Title: Chlorocebus sabaeus BDH2 (3-hydroxybutyrate dehydrogenase 2)

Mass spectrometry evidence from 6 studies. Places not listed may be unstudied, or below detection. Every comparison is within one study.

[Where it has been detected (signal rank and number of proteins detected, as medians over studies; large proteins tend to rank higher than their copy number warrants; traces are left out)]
* Vero E6 cells (Chlorocebus sabaeus with Severe acute respiratory syndrome coronavirus 2): no. 350 of 2400 (5 studies, 260 to 3400)
* Vero E6 cells: no. 3500 of 6100 (1 study)
* COS-7 cells: no. 4500 of 7900 (1 study)